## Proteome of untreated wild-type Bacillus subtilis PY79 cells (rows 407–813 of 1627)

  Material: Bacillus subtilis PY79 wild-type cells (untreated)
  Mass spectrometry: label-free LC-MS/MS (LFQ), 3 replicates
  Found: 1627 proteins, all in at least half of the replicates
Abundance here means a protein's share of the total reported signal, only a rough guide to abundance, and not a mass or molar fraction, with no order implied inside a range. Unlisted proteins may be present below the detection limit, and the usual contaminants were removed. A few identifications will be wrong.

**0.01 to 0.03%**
Gene	Description
adeC	Adenine deaminase
alsT	Amino-acid carrier protein AlsT
ampS	Aminopeptidase AmpS
aroC	Chorismate synthase
atpB	ATP synthase subunit a
azoR1	FMN-dependent NADH:quinone oxidoreductase 1
bdbD	Disulfide bond formation protein D
bdhA	(R,R)-butanediol dehydrogenase
bdr	Bacilliredoxin reductase Bdr
bfmBAB	2-oxoisovalerate dehydrogenase subunit beta
bfmBB	Lipoamide acyltransferase component of branched-chain alpha-keto acid dehydrogenase complex
bfmBC	Dihydrolipoyl dehydrogenase
bglA	Aryl-phospho-beta-D-glucosidase BglA
bshB2	Probable N-acetyl-alpha-D-glucosaminyl L-malate deacetylase 2
bshC	Putative cysteine ligase BshC
cdd	Cytidine deaminase
chdC	Coproheme decarboxylase
cheY	Chemotaxis protein CheY
cinA	Putative competence-damage inducible protein
citB	Aconitate hydratase A
clpY	ATP-dependent protease ATPase subunit ClpY
cpfC	Coproporphyrin III ferrochelatase
cspD	Cold shock protein CspD
cspR	Putative tRNA (cytidine(34)-2'-O)-methyltransferase
ctc	General stress protein Ctc
cwlO	Peptidoglycan DL-endopeptidase CwlO
cymR	HTH-type transcriptional regulator CymR
cysK	Cysteine synthase
dapB	4-hydroxy-tetrahydrodipicolinate reductase
dapF	Diaminopimelate epimerase
dapX	Probable N-acetyl-LL-diaminopimelate aminotransferase
darA	Cyclic di-AMP receptor A
dbpA	ATP-dependent RNA helicase DbpA
dck	Deoxyadenosine/deoxycytidine kinase
defA	Peptide deformylase 1
dltD	Protein DltD
dnaA	Chromosomal replication initiator protein DnaA
dps	General stress protein 20U
dus1	Probable tRNA-dihydrouridine synthase 1
dus2	Probable tRNA-dihydrouridine synthase 2
dxr	1-deoxy-D-xylulose 5-phosphate reductoisomerase
dxs	1-deoxy-D-xylulose-5-phosphate synthase
efeM	Iron uptake system component EfeM
era	GTPase Era
est	Carboxylesterase
ezrA	Septation ring formation regulator EzrA
fabZ	3-hydroxyacyl-[acyl-carrier-protein] dehydratase FabZ
ffh	Signal recognition particle protein
fhuD	Iron(3+)-hydroxamate-binding protein FhuD
flgG	Flagellar basal-body rod protein FlgG
fliW	Flagellar assembly factor FliW
fliY	Flagellar motor switch phosphatase FliY
folB	Dihydroneopterin aldolase
fruA	PTS system fructose-specific EIIABC component
ftsE	Cell division ATP-binding protein FtsE
ftsX	Cell division protein FtsX
ggaB	Minor teichoic acid biosynthesis protein GgaB
glcR	HTH-type transcriptional repressor GlcR
glpF	Glycerol uptake facilitator protein
glpT	Glycerol-3-phosphate transporter
gltA	Glutamate synthase [NADPH] large chain
gltT	Proton/sodium-glutamate symport protein
guaC	GMP reductase
gyrA	DNA gyrase subunit A
hemC	Porphobilinogen deaminase
hmoA	Heme-degrading monooxygenase HmoA
hmoB	Heme-degrading monooxygenase HmoB
hom	Homoserine dehydrogenase
hprK	HPr kinase/phosphorylase
hslO	33 kDa chaperonin
htpG	Chaperone protein HtpG
htpX	Protease HtpX homolog
ilvK	Branched-chain-amino-acid aminotransferase 2
iolU	scyllo-inositol 2-dehydrogenase (NADP(+)) IolU
iscS1	Putative cysteine desulfurase IscS 1
ispE	4-diphosphocytidyl-2-C-methyl-D-erythritol kinase
ispF	2-C-methyl-D-erythritol 2,4-cyclodiphosphate synthase
ktrC	Ktr system potassium uptake protein C
lexA	LexA repressor
lgt	Phosphatidylglycerol--prolipoprotein diacylglyceryl transferase
ligA	DNA ligase
lipL	Octanoyl-[GcvH]:protein N-octanoyltransferase
lipM	Octanoyltransferase LipM
lon1	Lon protease 1
lplJ	Lipoate-protein ligase LplJ
lutA	Lactate utilization protein A
lutB	Lactate utilization protein B
lutC	Lactate utilization protein C
lysA	Diaminopimelate decarboxylase
lytC	N-acetylmuramoyl-L-alanine amidase LytC
map	Methionine aminopeptidase 1
mapB	Methionine aminopeptidase 2
mcpA	Methyl-accepting chemotaxis protein McpA
menD	2-succinyl-5-enolpyruvyl-6-hydroxy-3-cyclohexene-1-carboxylate synthase
metN	Methionine import ATP-binding protein MetN
mfd	Transcription-repair-coupling factor
mgsA	Methylglyoxal synthase
mhqR	HTH-type transcriptional regulator MhqR
minD	Septum site-determining protein MinD
mleN	Malate-2H(+)/Na(+)-lactate antiporter
mnaA	UDP-N-acetylglucosamine 2-epimerase
mnmA	tRNA-specific 2-thiouridylase MnmA
mnmE	tRNA modification GTPase MnmE
mnmG	tRNA uridine 5-carboxymethylaminomethyl modification enzyme MnmG
mntA	Manganese-binding lipoprotein MntA
mntB	Manganese transport system ATP-binding protein MntB
mntR	HTH-type transcriptional regulator MntR
moaC	Cyclic pyranopterin monophosphate synthase
mreBH	Cell shape-determining protein MreBH
mreC	Cell shape-determining protein MreC
mtaB	Threonylcarbamoyladenosine tRNA methylthiotransferase MtaB
mtlA	PTS system mannitol-specific EIICB component
mtnN	5'-methylthioadenosine/S-adenosylhomocysteine nucleosidase
mtrB	Transcription attenuation protein MtrB
murG	UDP-N-acetylglucosamine--N-acetylmuramyl-(pentapeptide) pyrophosphoryl-undecaprenol N-acetylglucosamine transferase
namA	NADPH dehydrogenase
ndk	Nucleoside diphosphate kinase
nfo	Probable endonuclease 4
nfrA1	FMN reductase (NADPH)
noc	Nucleoid occlusion protein
nrnA	Bifunctional oligoribonuclease and PAP phosphatase NrnA
nudF	ADP-ribose pyrophosphatase
nusB	Transcription antitermination protein NusB
ohrA	Organic hydroperoxide resistance protein OhrA
oppA	Oligopeptide-binding protein OppA
opuAC	Glycine betaine-binding protein OpuAC
pabB	Aminodeoxychorismate synthase component 1
panC	Pantothenate synthetase
panD	Aspartate 1-decarboxylase
parC	DNA topoisomerase 4 subunit A
parE	DNA topoisomerase 4 subunit B
pbpA	Penicillin-binding protein 2A
pbpC	Penicillin-binding protein 3
pcrA	ATP-dependent DNA helicase PcrA
pdhI	Pyruvate dehydrogenase inhibitor
pdxT	Pyridoxal 5'-phosphate synthase subunit PdxT
pepT	Peptidase T
perR	Peroxide operon regulator
pit	Probable low-affinity inorganic phosphate transporter
pksJ	Polyketide synthase PksJ
pncB	Nicotinate phosphoribosyltransferase
polC	DNA polymerase III PolC-type
ponA	Penicillin-binding protein 1A/1B
ppaX	Pyrophosphatase PpaX
proA	Gamma-glutamyl phosphate reductase
pth	Peptidyl-tRNA hydrolase
ptsA	Phosphotransferase enzyme IIA component PtsA
purB	Adenylosuccinate lyase
pyrR	Bifunctional protein PyrR
queA	S-adenosylmethionine:tRNA ribosyltransferase-isomerase
queC	7-cyano-7-deazaguanine synthase
queF	NADPH-dependent 7-cyano-7-deazaguanine reductase
racE	Glutamate racemase 1
rbgA	Ribosome biogenesis GTPase A
rbsA	Ribose import ATP-binding protein RbsA
rbsK	Ribokinase
recD2	ATP-dependent RecD2 DNA helicase
remB	Extracellular matrix regulatory protein B
resA	Thiol-disulfide oxidoreductase ResA
resD	Transcriptional regulatory protein ResD
resE	Sensor histidine kinase ResE
rex	Redox-sensing transcriptional repressor Rex
ribH	6,7-dimethyl-8-ribityllumazine synthase
rimM	Ribosome maturation factor RimM
rlbA	Probable ribosome maturation protein RlbA
rlmN	Probable dual-specificity RNA methyltransferase RlmN
rnmV	Ribonuclease M5
rnr	Ribonuclease R
rny	Ribonuclease Y
rocA	1-pyrroline-5-carboxylate dehydrogenase
rocD	Ornithine aminotransferase
rocF	Arginase
rpe	Ribulose-phosphate 3-epimerase
rpoY	DNA-directed RNA polymerase subunit epsilon
rsbRA	RsbT co-antagonist protein RsbRA
rsbRB	RsbT co-antagonist protein RsbRB
rsbT	Serine/threonine-protein kinase RsbT
rsbW	Serine-protein kinase RsbW
rsmA	Ribosomal RNA small subunit methyltransferase A
rsmG	Ribosomal RNA small subunit methyltransferase G
rsmH	Ribosomal RNA small subunit methyltransferase H
ruvB	Holliday junction branch migration complex subunit RuvB
sdaAA	Probable L-serine dehydratase, alpha chain
sdaAB	Probable L-serine dehydratase, beta chain
sdhA	Succinate dehydrogenase flavoprotein subunit
secDF	Protein translocase subunit SecDF
secY	Protein translocase subunit SecY
sepF	Cell division protein SepF
serA	D-3-phosphoglycerate dehydrogenase
serC	Phosphoserine aminotransferase
speA	Arginine decarboxylase
speH	S-adenosylmethionine decarboxylase proenzyme
spoVG	Putative septation protein SpoVG
spoVS	Stage V sporulation protein S
srfAC	Surfactin synthase subunit 3
sufA	Uncharacterized protein SufA
sul	Dihydropteroate synthase
swrC	Swarming motility protein SwrC
tagE	Poly(glycerol-phosphate) alpha-glucosyltransferase
tagF	Teichoic acid poly(glycerol phosphate) polymerase
tagG	Teichoic acid translocation permease protein TagG
tagT	Polyisoprenyl-teichoic acid--peptidoglycan teichoic acid transferase TagT
tagV	Polyisoprenyl-teichoic acid--peptidoglycan teichoic acid transferase TagV
tgt	Queuine tRNA-ribosyltransferase
thiI	Probable tRNA sulfurtransferase
thyA1	Thymidylate synthase 1
trhP1	tRNA hydroxylation protein P1
trmK	tRNA (adenine(22)-N(1))-methyltransferase
trpS	Tryptophan--tRNA ligase
tsaD	tRNA N6-adenosine threonylcarbamoyltransferase
udk	Uridine kinase
uppS	Isoprenyl transferase
wprA	Cell wall-associated protease
xseB	Exodeoxyribonuclease 7 small subunit
yabD	Uncharacterized metal-dependent hydrolase YabD
yabN	Uncharacterized protein YabN
yabR	Uncharacterized protein YabR
ybeY	Endoribonuclease YbeY
ybfN	Uncharacterized protein YbfN
ybxB	Uncharacterized protein YbxB
yceH	Uncharacterized protein YceH
yckB	Probable ABC transporter extracellular-binding protein YckB
ycnE	Putative monooxygenase YcnE
ycsE	5-amino-6-(5-phospho-D-ribitylamino)uracil phosphatase YcsE
ydaG	General stress protein 26
ydgI	Putative NAD(P)H nitroreductase YdgI
ydhE	Uncharacterized UDP-glucosyltransferase YdhE
ydiO	Type II methyltransferase M1.BsuMI
ydiP	Type II methyltransferase M2.BsuMI
ydjF	Phage shock protein A homolog
ydjI	Uncharacterized protein YdjI
yebC	Uncharacterized protein YebC
yeeF	Toxin YeeF
yerH	Uncharacterized lipoprotein YerH
yetH	Uncharacterized protein YetH
yfhH	Uncharacterized protein YfhH
yfjO	Uncharacterized RNA methyltransferase YfjO
yfkN	Trifunctional nucleotide phosphoesterase protein YfkN
yfmF	Fe(3+)-citrate import ATP-binding protein YfmF
yfmG	Uncharacterized protein YfmG
yfmL	Probable ATP-dependent RNA helicase YfmL
yfmM	Uncharacterized ABC transporter ATP-binding protein YfmM
yfmR	Uncharacterized ABC transporter ATP-binding protein YfmR
ygaF	Peroxiredoxin Bcp
yhaH	Uncharacterized membrane protein YhaH
yhaM	3'-5' exoribonuclease YhaM
yhdP	UPF0053 protein YhdP
yhfK	Uncharacterized sugar epimerase YhfK
yitL	Uncharacterized protein YitL
yitW	Fe-S protein maturation auxiliary factor YitW
yjcG	Putative phosphoesterase YjcG
ykhA	Uncharacterized acyl-CoA thioester hydrolase YkhA
yknW	Membrane protein YknW
ykrA	Putative phosphatase YkrA
yktB	UPF0637 protein YktB
ykuM	Uncharacterized HTH-type transcriptional regulator YkuM
ykuR	N-acetyldiaminopimelate deacetylase
ykvY	Putative dipeptidase YkvY
ylaN	UPF0358 protein YlaN
ylbH	Putative rRNA methyltransferase YlbH
yloV	Protein YloV
ylxR	Uncharacterized protein YlxR
ylyB	Uncharacterized RNA pseudouridine synthase YlyB
ymaD	Uncharacterized protein YmaD
ymdB	2',3'-cyclic-nucleotide 2'-phosphodiesterase
ymxG	Uncharacterized zinc protease YmxG
ynbB	Uncharacterized protein YnbB
yncF/yosS	Deoxyuridine 5'-triphosphate nucleotidohydrolase YncF
yndB	Uncharacterized protein YndB
yneT	Uncharacterized protein YneT
yodJ	Putative carboxypeptidase YodJ
yojF	Uncharacterized protein YojF
yojN	Uncharacterized protein YojN
yojO	Uncharacterized protein YojO
yozO	Uncharacterized protein YozO
yozQ	Uncharacterized protein YozQ
ypbS	Uncharacterized protein YpbS
ypgR	Uncharacterized protein YpgR
ypiA	TPR repeat-containing protein YpiA
ypjD	Uncharacterized protein YpjD
ypmA	Uncharacterized protein YpmA
yprA	Uncharacterized ATP-dependent helicase YprA
ypsC	Putative RNA methyltransferase YpsC
ypuA	Uncharacterized protein YpuA
yqaP	Uncharacterized protein YqaP
yqeG	Probable phosphatase YqeG
yqeH	Uncharacterized protein YqeH
yqfL	Putative pyruvate, phosphate dikinase regulatory protein
yqfO	GTP cyclohydrolase 1 type 2 homolog
yqgX	Probable metallo-hydrolase YqgX
yqiG	Probable NADH-dependent flavin oxidoreductase YqiG
yqkB	Uncharacterized protein YqkB
yqxC	Putative rRNA methyltransferase YqxC
yqzD	Uncharacterized protein YqzD
yraA	Putative cysteine protease YraA
yrhD	Uncharacterized protein YrhD
yrhE	Putative formate dehydrogenase YrhE
yrhO	Uncharacterized protein YrhO
yrrK	Putative pre-16S rRNA nuclease
yrrS	Uncharacterized membrane protein YrrS
ysdC	Putative aminopeptidase YsdC
yslB	Uncharacterized protein YslB
ysnA	dITP/XTP pyrophosphatase
ytcI	Uncharacterized acyl--CoA ligase YtcI
ytiB	Putative carbonic anhydrase YtiB
ytjP	Putative dipeptidase YtjP
ytkL	UPF0173 metal-dependent hydrolase YtkL
ytkP	Probable cysteine synthase
ytmB	Uncharacterized protein YtmB
ytoP	Putative aminopeptidase YtoP
ytxG	UPF0478 protein YtxG
ytxH	Uncharacterized protein YtxH
ytxK	Uncharacterized protein YtxK
yuaE	Uncharacterized protein YuaE
yubF	Uncharacterized membrane protein YubF
yueH	Uncharacterized protein YueH
yugG	Uncharacterized HTH-type transcriptional regulator YugG
yugJ	Probable NADH-dependent butanol dehydrogenase 1
yugK	Probable NADH-dependent butanol dehydrogenase 2
yurQ	Uncharacterized protein YurQ
yusV	Probable siderophore transport system ATP-binding protein YusV
yutF	5'-nucleotidase YutF
yutK	Uncharacterized transporter YutK
yvcT	Probable 2-ketogluconate reductase
yvdD	LOG family protein YvdD
yvlB	Uncharacterized protein YvlB
yvqK	Corrinoid adenosyltransferase
yvrC	Uncharacterized ABC transporter substrate-binding lipoprotein YvrC
yvrD	Uncharacterized oxidoreductase YvrD
yvrH	Transcriptional regulatory protein YvrH
yvyD	Ribosome hibernation promotion factor
ywdI	Uncharacterized protein YwdI
ywhD	Uncharacterized protein YwhD
ywlE	Protein-arginine-phosphatase
ywlF	Putative sugar phosphate isomerase YwlF
ywnC	Uncharacterized protein YwnC
ywtE	5-amino-6-(5-phospho-D-ribitylamino)uracil phosphatase YwtE
ywzC	UPF0741 protein YwzC
yxaI	Uncharacterized protein YxaI
yxdL	ABC transporter ATP-binding protein YxdL
yxeB	Iron(3+)-hydroxamate-binding protein YxeB
yxeH	Putative phosphatase YxeH
yybJ	Uncharacterized ABC transporter ATP-binding protein YybJ
yydD	Uncharacterized protein YydD
znuA	High-affinity zinc uptake system protein ZnuA
zur	Zinc-specific metallo-regulatory protein

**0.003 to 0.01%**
Gene	Description
alr1	Alanine racemase 1
azoR2	FMN-dependent NADH:quinone oxidoreductase 2
dagK	Diacylglycerol kinase
dhbB	Isochorismatase
gapB	Glyceraldehyde-3-phosphate dehydrogenase 2
gcvT	Aminomethyltransferase
hemE	Uroporphyrinogen decarboxylase
hfq	RNA-binding protein Hfq
iolW	scyllo-inositol 2-dehydrogenase (NADP(+)) IolW
ispH	4-hydroxy-3-methylbut-2-enyl diphosphate reductase
mecA	Adapter protein MecA 1
menG	Demethylmenaquinone methyltransferase
mneP	Manganese efflux system protein MneP
mrgA	Metalloregulation DNA-binding stress protein
murAB	UDP-N-acetylglucosamine 1-carboxyvinyltransferase 2
mutM	Formamidopyrimidine-DNA glycosylase
opuAB	Glycine betaine transport system permease protein OpuAB
pepA	Probable cytosol aminopeptidase
phoE	Uncharacterized phosphatase PhoE
polA	DNA polymerase I
prmA	Ribosomal protein L11 methyltransferase
rasP	Regulator of sigma-W protease RasP
ribBA	Riboflavin biosynthesis protein RibBA
rlmCD	23S rRNA (uracil-C(5))-methyltransferase RlmCD
rlmP	23S rRNA (guanosine(2553)-2'-O)-methyltransferase RlmP
sinR	HTH-type transcriptional regulator SinR
smc	Chromosome partition protein Smc
spo0F	Sporulation initiation phosphotransferase F
spo0J	Stage 0 sporulation protein J
sppA	Putative signal peptide peptidase SppA
srfAD	Surfactin synthase thioesterase subunit
tasA	Major biofilm matrix component
tmk	Thymidylate kinase
trmR	tRNA 5-hydroxyuridine methyltransferase
tsaE	tRNA threonylcarbamoyladenosine biosynthesis protein TsaE
ugtP	Processive diacylglycerol beta-glucosyltransferase
ydgF	Uncharacterized transporter YdgF
ydgH	Putative membrane protein YdgH
ydiF	Putative ATP-binding protein YdiF
yezG	Immunity protein YezG
yfkK	UPF0435 protein YfkK
yfmT	Benzaldehyde dehydrogenase YfmT
yhbJ	Putative efflux system component YhbJ
yjjA	Uncharacterized protein YjjA
ylbN	Uncharacterized protein YlbN
ymfH	Uncharacterized zinc protease YmfH
ymfM	Uncharacterized membrane protein YmfM
yocH	Cell wall-binding protein YocH
ypwA	Carboxypeptidase 1
yqhT	Uncharacterized peptidase YqhT
ytpQ	UPF0354 protein YtpQ
yueD	Benzil reductase ((S)-benzoin forming)
yugH	Putative aminotransferase YugH
yutE	Putative RNase YutE
yvbJ	Uncharacterized membrane protein YvbJ
ywbC	Uncharacterized protein YwbC
ywiB	Uncharacterized beta-barrel protein YwiB
ywqF	UDP-glucose 6-dehydrogenase YwqF
ywqK	Immunity protein YwqK
ywrO	General stress protein 14
yxiF	Uncharacterized protein YxiF